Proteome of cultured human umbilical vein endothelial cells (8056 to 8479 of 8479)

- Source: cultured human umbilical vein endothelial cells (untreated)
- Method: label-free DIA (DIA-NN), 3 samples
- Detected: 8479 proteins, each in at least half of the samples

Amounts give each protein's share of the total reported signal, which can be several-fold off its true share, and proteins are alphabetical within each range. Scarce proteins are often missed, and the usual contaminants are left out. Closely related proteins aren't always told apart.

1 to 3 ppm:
- ABHD17A Alpha/beta hydrolase domain-containing protein 17A
- ACBD7 Acyl-CoA-binding domain-containing protein 7
- ADAMTS9 A disintegrin and metalloproteinase with thrombospondin motifs 9
- AJUBA LIM domain-containing protein ajuba
- APPBP2 Amyloid protein-binding protein 2
- ARMC7 Armadillo repeat-containing protein 7
- ARRDC3 Arrestin domain-containing protein 3
- ATAD2 ATPase family AAA domain-containing protein 2
- ATG4C Cysteine protease ATG4C
- AZI2 5-azacytidine-induced protein 2
- B3GNT8 UDP-GlcNAc:betaGal beta-1,3-N-acetylglucosaminyltransferase 8
- BLM RecQ-like DNA helicase BLM
- BLTP1 Bridge-like lipid transfer protein family member 1
- BLZF1 Golgin-45
- BTBD1 BTB/POZ domain-containing protein 1
- C2CD3 C2 domain-containing protein 3
- C4orf33 UPF0462 protein C4orf33
- CBX4 E3 SUMO-protein ligase CBX4
- CCNC Cyclin-C
- CENPF Centromere protein F
- CENPH Centromere protein H
- CENPI Centromere protein I
- CEP135 Centrosomal protein of 135 kDa
- CEP290 Centrosomal protein of 290 kDa
- CFAP157 Cilia- and flagella-associated protein 157
- CFAP97 Cilia- and flagella-associated protein 97
- CLEC11A C-type lectin domain family 11 member A
- CMPK2 UMP-CMP kinase 2, mitochondrial
- CNN1 Calponin-1
- CNNM4 Metal transporter CNNM4
- COQ10B Coenzyme Q-binding protein COQ10 homolog B, mitochondrial
- CPEB2 Cytoplasmic polyadenylation element-binding protein 2
- CPEB4 Cytoplasmic polyadenylation element-binding protein 4
- CRACR2A EF-hand calcium-binding domain-containing protein 4B
- CRCP DNA-directed RNA polymerase III subunit RPC9
- CTDSPL CTD small phosphatase-like protein
- DENND5B DENN domain-containing protein 5B
- DGCR2 Integral membrane protein DGCR2/IDD
- DMAC1 Distal membrane-arm assembly complex protein 1
- DUSP14 Dual specificity protein phosphatase 14
- DUSP4 Dual specificity protein phosphatase 4
- DYNC2LI1 Cytoplasmic dynein 2 light intermediate chain 1
- ECT2 Protein ECT2
- EGFR Epidermal growth factor receptor
- ENPP1 Ectonucleotide pyrophosphatase/phosphodiesterase family member 1
- ERN1 Serine/threonine-protein kinase/endoribonuclease IRE1
- FAM193B Protein FAM193B
- FAM76A Protein FAM76A
- FEZ1 Fasciculation and elongation protein zeta-1
- FIGNL1 Fidgetin-like protein 1
- GNG2 Guanine nucleotide-binding protein G(I)/G(S)/G(O) subunit gamma-2
- GPAT3 Glycerol-3-phosphate acyltransferase 3
- GUCY1B1 Guanylate cyclase soluble subunit beta-1
- HDAC10 Polyamine deacetylase HDAC10
- HMMR Hyaluronan mediated motility receptor
- HOMEZ Homeobox and leucine zipper protein Homez
- HOPX Homeodomain-only protein
- HPS1 BLOC-3 complex member HPS1
- HSPBAP1 HSPB1-associated protein 1
- IFIT2 Interferon-induced protein with tetratricopeptide repeats 2
- IFT80 Intraflagellar transport protein 80 homolog
- INO80B INO80 complex subunit B
- INO80D INO80 complex subunit D
- JOSD1 Josephin-1
- KCTD2 BTB/POZ domain-containing protein KCTD2
- KIFC3 Kinesin-like protein KIFC3
- KLF6 Krueppel-like factor 6
- KMT2C Histone-lysine N-methyltransferase 2C
- LCMT2 tRNA wybutosine-synthesizing protein 4
- LDLRAD3 Low-density lipoprotein receptor class A domain-containing protein 3
- LMTK2 Serine/threonine-protein kinase LMTK2
- LRIG2 Leucine-rich repeats and immunoglobulin-like domains protein 2
- LTO1 Protein LTO1 homolog
- MAPK13 Mitogen-activated protein kinase 13
- MARK1 Serine/threonine-protein kinase MARK1
- MASTL Serine/threonine-protein kinase greatwall
- MEDAG Mesenteric estrogen-dependent adipogenesis protein
- MINDY2 Ubiquitin carboxyl-terminal hydrolase MINDY-2
- MRM2 rRNA methyltransferase 2, mitochondrial
- N4BP2L2 NEDD4-binding protein 2-like 2
- NACAD NAC-alpha domain-containing protein 1
- NDFIP2 NEDD4 family-interacting protein 2
- NDST2 Bifunctional heparan sulfate N-deacetylase/N-sulfotransferase 2
- NFIL3 Nuclear factor interleukin-3-regulated protein
- NPAT Protein NPAT
- NR1H2 Oxysterols receptor LXR-beta
- NRSN2 Neurensin-2
- NSD1 Histone-lysine N-methyltransferase, H3 lysine-36 specific
- NUDT12 NAD-capped RNA hydrolase NUDT12
- OGFOD2 2-oxoglutarate and iron-dependent oxygenase domain-containing protein 2
- OGFRL1 Opioid growth factor receptor-like protein 1
- PCDHB15 Protocadherin beta-15
- PDCD1LG2 Programmed cell death 1 ligand 2
- PIAS3 E3 SUMO-protein ligase PIAS3
- PIGQ Phosphatidylinositol N-acetylglucosaminyltransferase subunit Q
- PLEKHB2 Pleckstrin homology domain-containing family B member 2
- PLEKHH3 Pleckstrin homology domain-containing family H member 3
- PLEKHJ1 Pleckstrin homology domain-containing family J member 1
- PM20D2 Xaa-Arg dipeptidase
- PPFIBP2 Liprin-beta-2
- PROX1 Prospero homeobox protein 1
- PTTG1 Securin
- PYROXD1 Pyridine nucleotide-disulfide oxidoreductase domain-containing protein 1
- R3HDM2 R3H domain-containing protein 2
- RAD51 DNA repair protein RAD51 homolog 1
- RASGRP3 Ras guanyl-releasing protein 3
- RCBTB1 RCC1 and BTB domain-containing protein 1
- RCBTB2 RCC1 and BTB domain-containing protein 2
- RHBDD3 Rhomboid domain-containing protein 3
- RHOBTB3 Rho-related BTB domain-containing protein 3
- RMI2 RecQ-mediated genome instability protein 2
- RNF141 RING finger protein 141
- RUNX1 Runt-related transcription factor 1
- RUSC2 AP-4 complex accessory subunit RUSC2
- SAMTOR S-adenosylmethionine sensor upstream of mTORC1
- SAPCD2 Suppressor APC domain-containing protein 2
- SDCCAG8 Serologically defined colon cancer antigen 8
- SEMA4B Semaphorin-4B
- SESN1 Sestrin-1
- SEZ6L2 Seizure 6-like protein 2
- SFMBT2 Scm-like with four MBT domains protein 2
- SIPA1L2 Signal-induced proliferation-associated 1-like protein 2
- SKA1 SKA complex subunit 1
- SKA3 Spindle and kinetochore-associated protein 3
- SLC22A4 Solute carrier family 22 member 4
- SMC1B Structural maintenance of chromosomes protein 1B
- SMYD2 N-lysine methyltransferase SMYD2
- SNCAIP Synphilin-1
- SNX16 Sorting nexin-16
- TAF1C TATA box-binding protein-associated factor RNA polymerase I subunit C
- THEMIS2 Protein THEMIS2
- TICAM1 TIR domain-containing adapter molecule 1
- TMEM131L Transmembrane protein 131-like
- TMEM135 Transmembrane protein 135
- TMEM147 BOS complex subunit TMEM147
- TNKS Poly [ADP-ribose] polymerase tankyrase-1
- TRAK2 Trafficking kinesin-binding protein 2
- TRIM37 E3 ubiquitin-protein ligase TRIM37
- TRMT13 tRNA:m(4)X modification enzyme TRM13 homolog
- TSEN54 tRNA-splicing endonuclease subunit Sen54
- TTC8 Tetratricopeptide repeat protein 8
- TYSND1 Peroxisomal leader peptide-processing protease
- TYW3 tRNA wybutosine-synthesizing protein 3 homolog
- USP30 Ubiquitin carboxyl-terminal hydrolase 30
- USP35 Ubiquitin carboxyl-terminal hydrolase 35
- VSIG10 V-set and immunoglobulin domain-containing protein 10
- WDR35 WD repeat-containing protein 35
- WWP1 NEDD4-like E3 ubiquitin-protein ligase WWP1
- XAF1 XIAP-associated factor 1
- YAE1 Protein YAE1 homolog
- ZBTB9 Zinc finger and BTB domain-containing protein 9
- ZFHX3 Zinc finger homeobox protein 3
- ZMAT5 Zinc finger matrin-type protein 5
- ZNF106 Zinc finger protein 106
- ZNF189 Zinc finger protein 189
- ZNF276 Zinc finger protein 276
- ZNF277 Zinc finger protein 277
- ZNF407 Zinc finger protein 407
- ZNF526 Zinc finger protein 526
- ZWINT Outer kinetochore KNL1 complex subunit ZWINT

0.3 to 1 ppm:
- A4GALT Lactosylceramide 4-alpha-galactosyltransferase
- ABCA2 ATP-binding cassette sub-family A member 2
- ABHD17C Alpha/beta hydrolase domain-containing protein 17C
- ACAP3 Arf-GAP with coiled-coil, ANK repeat and PH domain-containing protein 3
- ADAMTS12 A disintegrin and metalloproteinase with thrombospondin motifs 12
- ADCY9 Adenylate cyclase type 9
- ADIPOR1 Adiponectin receptor protein 1
- ADNP2 Activity-dependent neuroprotector homeobox protein 2
- ADPRM Manganese-dependent ADP-ribose/CDP-alcohol diphosphatase
- ALDH1L2 Mitochondrial 10-formyltetrahydrofolate dehydrogenase
- ALPK1 Alpha-protein kinase 1
- ANO8 Anoctamin-8
- ARMCX4 Armadillo repeat-containing X-linked protein 4
- ASNSD1 Asparagine synthetase domain-containing protein 1
- ASXL1 Polycomb group protein ASXL1
- ATL1 Atlastin-1
- ATP2B2 Plasma membrane calcium-transporting ATPase 2
- ATP7B Copper-transporting ATPase 2
- BARGIN/SH3BP1 Bargin
- BBC3 Bcl-2-binding component 3, isoforms 1/2
- BCL2L11 Bcl-2-like protein 11
- BCL6B B-cell CLL/lymphoma 6 member B protein
- BIRC5 Baculoviral IAP repeat-containing protein 5
- BTRC F-box/WD repeat-containing protein 1A
- CCP110 Centriolar coiled-coil protein of 110 kDa
- CDC25C M-phase inducer phosphatase 3
- CDCA2 Cell division cycle-associated protein 2
- CDCA5 Sororin
- CDKN2A Cyclin-dependent kinase inhibitor 2A
- CDKN2B Cyclin-dependent kinase 4 inhibitor B
- CEBPD CCAAT/enhancer-binding protein delta
- CELSR1 Cadherin EGF LAG seven-pass G-type receptor 1
- CENPL Centromere protein L
- CENPU Centromere protein U
- CEP89 Centrosomal protein of 89 kDa
- CGAS Cyclic GMP-AMP synthase
- CHN2 Beta-chimaerin
- CHST3 Carbohydrate sulfotransferase 3
- CKLF Chemokine-like factor
- CLMN Calmin
- COL4A6 Collagen alpha-6(IV) chain
- COL5A3 Collagen alpha-3(V) chain
- COQ2 4-hydroxybenzoate polyprenyltransferase, mitochondrial
- CORO2A Coronin-2A
- CPT1C Palmitoyl thioesterase CPT1C
- CPXM1 Probable carboxypeptidase X1
- CRYAB Alpha-crystallin B chain
- CTC1 CST complex subunit CTC1
- CTDSP2 Carboxy-terminal domain RNA polymerase II polypeptide A small phosphatase 2
- DDIT4 DNA damage-inducible transcript 4 protein
- DEAF1 Deformed epidermal autoregulatory factor 1 homolog
- DEPP1 Protein DEPP1
- DHX58 ATP-dependent RNA helicase DHX58
- DIS3L DIS3-like exonuclease 1
- DISC1 Disrupted in schizophrenia 1 protein
- DNAH8 Dynein axonemal heavy chain 8
- DTWD1 tRNA-uridine aminocarboxypropyltransferase 1
- DYNC1I1 Cytoplasmic dynein 1 intermediate chain 1
- DYNC2I1 Cytoplasmic dynein 2 intermediate chain 1
- E2F3 Transcription factor E2F3
- EFNA5 Ephrin-A5
- EID2 EP300-interacting inhibitor of differentiation 2
- ELFN1 Protein ELFN1
- ELK4 ETS domain-containing protein Elk-4
- ENC1 Ectoderm-neural cortex protein 1
- ENTPD4 Ectonucleoside triphosphate diphosphohydrolase 4
- ENTPD7 Ectonucleoside triphosphate diphosphohydrolase 7
- EPS8L1 Epidermal growth factor receptor kinase substrate 8-like protein 1
- EZH1 Histone-lysine N-methyltransferase EZH1
- FAM118A Protein FAM118A
- FAM124A Protein FAM124A
- FAM171B Protein FAM171B
- FAM83D Protein FAM83D
- FANCA Fanconi anemia group A protein
- FBLN7 Fibulin-7
- FBXL2 F-box/LRR-repeat protein 2
- FBXO6 F-box only protein 6
- FCHO1 F-BAR domain only protein 1
- FICD Protein adenylyltransferase FICD
- FRAS1 Extracellular matrix organizing protein FRAS1
- FUOM Fucose mutarotase
- GID4 Glucose-induced degradation protein 4 homolog
- GJC1 Gap junction gamma-1 protein
- GPRIN3 G protein-regulated inducer of neurite outgrowth 3
- GRPEL2 GrpE protein homolog 2, mitochondrial
- GTDC1 tRNA-queuosine alpha-mannosyltransferase
- HIVEP1 Zinc finger protein 40
- HMGXB3 HMG domain-containing protein 3
- HSD17B14 L-fucose dehydrogenase
- IFI27 Interferon alpha-inducible protein 27, mitochondrial
- IFI44 Interferon-induced protein 44
- IFIT1 Antiviral innate immune response effector IFIT1
- IFNAR1 Interferon alpha/beta receptor 1
- IFRD1 Interferon-related developmental regulator 1
- IFT43 Intraflagellar transport protein 43 homolog
- IFT46 Intraflagellar transport protein 46 homolog
- IGFBP3 Insulin-like growth factor-binding protein 3
- IGFBP5 Insulin-like growth factor-binding protein 5
- IL15RA Interleukin-15 receptor subunit alpha
- INAFM2 Putative transmembrane protein INAFM2
- ING2 Inhibitor of growth protein 2
- IPMK Inositol polyphosphate multikinase
- KANSL2 KAT8 regulatory NSL complex subunit 2
- KIAA0513 Uncharacterized protein KIAA0513
- KIAA1549 UPF0606 protein KIAA1549
- LACC1 Purine nucleoside phosphorylase LACC1
- LAMB3 Laminin subunit beta-3
- LARP6 La-related protein 6
- LCOR Ligand-dependent corepressor
- LIPT1 Lipoyl amidotransferase LIPT1, mitochondrial
- LMBRD2 G-protein coupled receptor-associated protein LMBRD2
- LNX2 Ligand of Numb protein X 2
- LOXL1 Lysyl oxidase homolog 1
- LRRC8B Volume-regulated anion channel subunit LRRC8B
- LSAMP Limbic system-associated membrane protein
- LYRM1 LYR motif-containing protein 1
- LYSMD1 LysM and putative peptidoglycan-binding domain-containing protein 1
- MAPDA N6-Methyl-AMP deaminase
- MBTD1 MBT domain-containing protein 1
- MCRIP2 MAPK regulated corepressor interacting protein 2
- MDM1 Nuclear protein MDM1
- MEIS1/MEIS2 Homeobox protein Meis1
- MELK Maternal embryonic leucine zipper kinase
- METAP1D Methionine aminopeptidase 1D, mitochondrial
- MIGA1 Mitoguardin 1
- MLLT10 Protein AF-10
- MMS22L Protein MMS22-like
- MRAS Ras-related protein M-Ras
- MTG2 Mitochondrial ribosome-associated GTPase 2
- MTRF1L Peptide chain release factor 1-like, mitochondrial
- N4BP2 NEDD4-binding protein 2
- NAB1 NGFI-A-binding protein 1
- NABP1 SOSS complex subunit B2
- NBEAL1 Neurobeachin-like protein 1
- NCR3LG1 Natural cytotoxicity triggering receptor 3 ligand 1
- NGRN Neugrin
- NINJ1 Ninjurin-1
- NKIRAS1 NF-kappa-B inhibitor-interacting Ras-like protein 1
- NLGN1 Neuroligin-1
- NPHP4 Nephrocystin-4
- NTHL1 Endonuclease III-like protein 1
- OAF Out at first protein homolog
- OMA1 Metalloendopeptidase OMA1, mitochondrial
- OTUD1 OTU domain-containing protein 1
- PANK3 Pantothenate kinase 3
- PARD3B Partitioning defective 3 homolog B
- PCGF2 Polycomb group RING finger protein 2
- PDE10A cAMP and cAMP-inhibited cGMP 3',5'-cyclic phosphodiesterase 10A
- PDE4B 3',5'-cyclic-AMP phosphodiesterase 4B
- PELI2 E3 ubiquitin-protein ligase pellino homolog 2
- PGF Placenta growth factor
- PHF19 PHD finger protein 19
- PITPNM3 Membrane-associated phosphatidylinositol transfer protein 3
- PLCD4 1-phosphatidylinositol 4,5-bisphosphate phosphodiesterase delta-4
- PLEKHG3 Pleckstrin homology domain-containing family G member 3
- PLEKHG4 Puratrophin-1
- PMM1 Phosphomannomutase 1
- POLL DNA polymerase lambda
- PPIP5K1 Inositol hexakisphosphate and diphosphoinositol-pentakisphosphate kinase 1
- PRICKLE2 Prickle-like protein 2
- PRR3 Proline-rich protein 3
- PSRC1 Proline/serine-rich coiled-coil protein 1
- RAD18 E3 ubiquitin-protein ligase RAD18
- RAD51AP1 RAD51-associated protein 1
- RASA4 Ras GTPase-activating protein 4
- RBL1 Retinoblastoma-like protein 1
- RESF1 Retroelement silencing factor 1
- REX1BD Required for excision 1-B domain-containing protein
- RGMB Repulsive guidance molecule B
- RGS17 Regulator of G-protein signaling 17
- RIMKLB Beta-citrylglutamate synthase B
- RNF130 E3 ubiquitin-protein ligase RNF130
- RNF135 E3 ubiquitin-protein ligase RNF135
- RNF144B E3 ubiquitin-protein ligase RNF144B
- RNF6 E3 ubiquitin-protein ligase RNF6
- ROBO3 Roundabout homolog 3
- RTL10 Protein Bop
- SCLT1 Sodium channel and clathrin linker 1
- SCUBE3 Signal peptide, CUB and EGF-like domain-containing protein 3
- SDC4 Syndecan-4
- SENP5 Sentrin-specific protease 5
- SFR1 Swi5-dependent recombination DNA repair protein 1 homolog
- SH3BP5L SH3 domain-binding protein 5-like
- SIRT7 NAD-dependent protein deacetylase sirtuin-7
- SLC22A23 Solute carrier family 22 member 23
- SLC25A26 Mitochondrial S-adenosylmethionine carrier protein
- SLC35C2 Solute carrier family 35 member C2
- SLC37A1 Glucose-6-phosphate exchanger SLC37A1
- SMAD6 Mothers against decapentaplegic homolog 6
- SMIM11 Small integral membrane protein 11
- SMOC1 SPARC-related modular calcium-binding protein 1
- SNAPC3 snRNA-activating protein complex subunit 3
- SOWAHC Ankyrin repeat domain-containing protein SOWAHC
- SPECC1 Cytospin-B
- SREBF2 Sterol regulatory element-binding protein 2
- SSBP2 Single-stranded DNA-binding protein 2
- ST3GAL4 CMP-N-acetylneuraminate-beta-galactosamide-alpha-2,3-sialyltransferase 4
- STC2 Stanniocalcin-2
- STK17B Serine/threonine-protein kinase 17B
- STK33 Serine/threonine-protein kinase 33
- STK35 Serine/threonine-protein kinase 35
- STX1A Syntaxin-1A
- SUSD1 Sushi domain-containing protein 1
- SYDE1 Rho GTPase-activating protein SYDE1
- TATDN2 3'-5' RNA nuclease TATDN2
- TFAP4 Transcription factor AP-4
- TIMELESS Protein timeless homolog
- TIPIN TIMELESS-interacting protein
- TMCO6 Transmembrane and coiled-coil domain-containing protein 6
- TMEM134 Transmembrane protein 134
- TMEM143 Transmembrane protein 143
- TMEM39A Transmembrane protein 39A
- TMEM62 Transmembrane protein 62
- TNFRSF14 Tumor necrosis factor receptor superfamily member 14
- TNFRSF6B Tumor necrosis factor receptor superfamily member 6B
- TNFSF15 Tumor necrosis factor ligand superfamily member 15
- TOB2 Protein Tob2
- TOPORS E3 ubiquitin-protein ligase Topors
- TPRN Taperin
- TRAF3IP2 E3 ubiquitin ligase TRAF3IP2
- TRAF5 TNF receptor-associated factor 5
- TRDMT1 tRNA (cytosine(38)-C(5))-methyltransferase
- TRIM2 Tripartite motif-containing protein 2
- TRMT2B tRNA (uracil-5-)-methyltransferase homolog B
- TRUB2 Pseudouridylate synthase TRUB2, mitochondrial
- TSPYL4 Testis-specific Y-encoded-like protein 4
- UBE2Q2 Ubiquitin-conjugating enzyme E2 Q2
- UBOX5 RING finger protein 37
- USP53 Ubiquitin carboxyl-terminal hydrolase 53
- WBP1L WW domain binding protein 1-like
- WDR25 WD repeat-containing protein 25
- WDR53 WD repeat-containing protein 53
- ZBTB20 Zinc finger and BTB domain-containing protein 20
- ZBTB7B Zinc finger and BTB domain-containing protein 7B
- ZC3H3 Zinc finger CCCH domain-containing protein 3
- ZCCHC7 Zinc finger CCHC domain-containing protein 7
- ZFYVE28 Lateral signaling target protein 2 homolog
- ZNF146 Zinc finger protein OZF
- ZNF195 Zinc finger protein 195
- ZNF217 Zinc finger protein 217
- ZNF324 Zinc finger protein 324A
- ZNF639 Zinc finger protein 639
- ZNF654 Zinc finger protein 654
- ZNF697 Zinc finger protein 697
- ZNF791 Zinc finger protein 791
- ZNF865 Zinc finger protein 865

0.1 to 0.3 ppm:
- ABCA1 Phospholipid-transporting ATPase ABCA1
- ARSJ Arylsulfatase J
- BUB1 Mitotic checkpoint serine/threonine-protein kinase BUB1
- CEND1 Cell cycle exit and neuronal differentiation protein 1
- CKAP2L Cytoskeleton-associated protein 2-like
- CLMP CXADR-like membrane protein
- CRY2 Cryptochrome-2
- DOP1A Protein DOP1A
- HAO2 2-Hydroxyacid oxidase 2
- IQCB1 IQ calmodulin-binding motif-containing protein 1
- LYPD1 Ly6/PLAUR domain-containing protein 1
- MID2 Probable E3 ubiquitin-protein ligase MID2
- NOS1AP Carboxyl-terminal PDZ ligand of neuronal nitric oxide synthase protein
- PTPDC1 Protein tyrosine phosphatase domain-containing protein 1
- SANBR SANT and BTB domain regulator of class switch recombination
- SBNO2 Protein strawberry notch homolog 2
- UVSSA UV-stimulated scaffold protein A
- ZNF417 Zinc finger protein 417